== PITRM1 – Pitrilysin metalloproteinase 1 in Bos taurus ==

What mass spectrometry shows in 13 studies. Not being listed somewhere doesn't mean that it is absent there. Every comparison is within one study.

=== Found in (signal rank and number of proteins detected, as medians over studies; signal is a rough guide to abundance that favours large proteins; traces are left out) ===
  corpus luteum — #410 of 1700 (1 study)
  arcuate nucleus — #770 of 4300 (1 study)
  sperm — #650 of 1700 (3 studies, 380 to 850)
  granulosa cells — #1200 of 4100 (1 study)
  testis — #1600 of 4400 (1 study)
  kidney — #1800 of 5200 (1 study)
  cumulus cells — #1300 of 2100 (1 study)
  MDBK cells — #1500 of 3100 (1 study)
  blastocyst — #1200 of 2000 (1 study)
  MDBK cells (Bos taurus with Caprine alphaherpesvirus 1) — #1600 of 3100 (1 study)
  anterior pituitary — #2000 of 3800 (1 study)
  myoblasts — #2700 of 4800 (1 study)